## Homo sapiens Beta-Ala-His dipeptidase (CNDP1)

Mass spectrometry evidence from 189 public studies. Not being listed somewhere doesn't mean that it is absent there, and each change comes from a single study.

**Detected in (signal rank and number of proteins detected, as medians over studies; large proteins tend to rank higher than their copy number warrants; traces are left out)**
• cerebrospinal fluid  #51 of 650 (33 studies, middle half 32 to 69)
• lymph node perfusate  #190 of 1500 (1 study)
• vitreous humor  #130 of 640 (3 studies, 88 to 300)
• exhaled breath condensate  #110 of 270 (1 study)
• IVF culture medium  #61 of 88 (1 study)
• aqueous humor  #240 of 780 (5 studies, 220 to 480)
• follicular fluid  #270 of 980 (1 study)
• blood serum  #180 of 400 (20 studies, middle half 150 to 220)
• drain fluid  #360 of 1500 (1 study)
• blood plasma  #180 of 380 (43 studies, middle half 160 to 220)
• surgical drain fluid  #410 of 1700 (1 study)
• synovial fluid  #220 of 490 (1 study)
• dermal interstitial fluid  #280 of 480 (1 study)
• amniotic fluid  #610 of 1700 (2 studies, 550 to 670)
• urine  #760 of 1500 (3 studies, 480 to 1500)
• sonicate fluid  #700 of 1000 (1 study)
• mural thrombus  #920 of 1700 (1 study)
• white matter  #1300 of 3600 (3 studies, 1300 to 1800)
• gingival crevicular fluid (Homo sapiens with microbial community)  #1400 of 2500 (1 study)
• mitral valve  #1500 of 3000 (1 study)
• aortic valve  #1800 of 3800 (1 study)
• breast  #2400 of 7300 (1 study)
• cerebral cortex  #2400 of 6100 (2 studies, 1700 to 3000)
• cardiac microtissues  #1700 of 2800 (1 study)
• prefrontal cortex  #2200 of 5100 (2 studies, 590 to 3900)
• brainstem  #2000 of 4000 (1 study)
• blood  #2000 of 3400 (1 study)
• perirhinal cortex  #2400 of 4900 (1 study)
• frontal cortex  #2700 of 5500 (2 studies, 1500 to 3900)
• entorhinal cortex  #2700 of 4800 (1 study)
• carotid atherosclerotic plaque  #2700 of 4400 (1 study)
• substantia nigra  #2900 of 5000 (2 studies, 2700 to 3100)
• hippocampus  #3100 of 5000 (2 studies, 3000 to 3200)
• CA1 region of hippocampus  #3300 of 5300 (1 study)
• liver  #4600 of 7500 (2 studies, 4400 to 4900)
• melanoma cells  #5000 of 7400 (1 study)
• lung  #5800 of 9800 (2 studies, 5500 to 6100)

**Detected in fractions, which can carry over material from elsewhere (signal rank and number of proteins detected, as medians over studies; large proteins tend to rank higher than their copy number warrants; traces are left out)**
• cerebrospinal fluid, extracellular vesicles  #50 of 1300 (1 study)
• cerebrospinal fluid, depleted of abundant proteins  #47 of 730 (4 studies, 9 to 64)
• cerebrospinal fluid, bead-enriched fraction  #59 of 880 (1 study)
• blood plasma, HDL  #29 of 200 (1 study)
• primary NK cells, extracellular vesicles  #140 of 1700 (1 study)
• blood serum, depleted of abundant proteins  #94 of 580 (9 studies, middle half 82 to 110)
• blood plasma, depleted of abundant proteins (Homo sapiens with Salmonella enterica)  #84 of 350 (1 study)
• blood plasma, depleted of abundant proteins  #120 of 660 (23 studies, middle half 110 to 160)
• glioblastoma cells, culture medium  #290 of 2300 (1 study)
• blood plasma, extracellular vesicles  #270 of 1700 (2 studies, 80 to 460)
• amniotic fluid, depleted of abundant proteins (Homo sapiens with Human cytomegalovirus)  #250 of 960 (1 study)
• angular gyrus, sarkosyl-insoluble fraction  #690 of 4000 (1 study)
• white matter, extracellular vesicles  #1000 of 3500 (1 study)
• hippocampus, RIPA buffer extract  #1200 of 4200 (1 study)

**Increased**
• blood plasma of children; MIS-C fully recovered vs MIS-C acute stage: 2-fold (n=8)
• sonicate fluid from arthroplasty components removed at revision surgery from people; periprosthetic joint infection vs non-infectious arthroplasty failure: 2.5-fold (n=24)
• tears collected with Schirmer strips from adults 3 months after refractive surgery (LASIK or PRK); persistent eye pain vs no pain 3 months after refractive surgery: 1.6-fold (n=16)
• post-mortem middle temporal lobe grey matter from human donors; early-onset Alzheimer's disease vs age-matched cognitively unimpaired younger controls: 1.8-fold (n=11)
• urine of adult people; CKD stage 3 vs healthy controls: 7.3-fold (n=6)
• tissue-engineered human veins; reconditioning with whole blood vs decellularized: 4.7-fold (n=15)

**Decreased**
• blood plasma of adult humans depleted of 14 abundant proteins; dilated cardiomyopathy vs healthy controls: 1.9-fold (n=25)
• blood plasma from adult humans; pulmonary arterial hypertension vs healthy control: 1.6-fold (n=76)
• abundant-protein-depleted serum from human adults; cholangiocarcinoma vs normal: 1.8-fold (n=10)
• low molecular weight protein fraction of human serum; gastric carcinoma after surgery vs healthy controls: 1.8-fold (n=13)
• serum from human adults; ARDS vs healthy controls: 2.9-fold (n=5)
• surgically resected breast tissue from patients with triple-negative breast cancer; triple-negative breast tumor vs matched adjacent non-tumor tissue: 4-fold (n=9)
• postoperative abdominal drain fluid of patients after gastrointestinal surgery, postoperative day 4; leakage vs no leakage on postoperative day 4: 2.7-fold (n=8)
• human jejunal enteroids derived from adult stem cells; apical-out suspension culture vs Matrigel culture, both in differentiation medium for 6 days: 3.3-fold (n=4)
• human OMM2.5 uveal melanoma cells expressing Cas9 with a doxycycline-inducible CDS2 sgRNA; doxycycline-induced CDS2 knockout vs DMSO vehicle: 2.6-fold (n=3)

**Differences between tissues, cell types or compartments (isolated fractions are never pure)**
• cortical brain tissue of healthy adult humans; isolated cerebral vessels vs bulk cortical tissue: 11-fold lower (n=4)
• Homo sapiens extracellular vesicles; cerebrospinal fluid vs blood plasma, medulloblastoma patients: 7.4-fold higher (n=3)